**FAP (Fibroblast activation protein alpha), Sus scrofa**

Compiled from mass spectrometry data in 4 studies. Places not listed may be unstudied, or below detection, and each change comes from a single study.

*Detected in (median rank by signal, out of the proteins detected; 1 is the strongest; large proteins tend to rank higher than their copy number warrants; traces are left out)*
- granulosa cells — no. 720 of 3100 (1 study)
- lung — no. 1400 of 6100 (1 study)
- breast — no. 880 of 2200 (1 study)
- endometrium — no. 3300 of 5100 (1 study)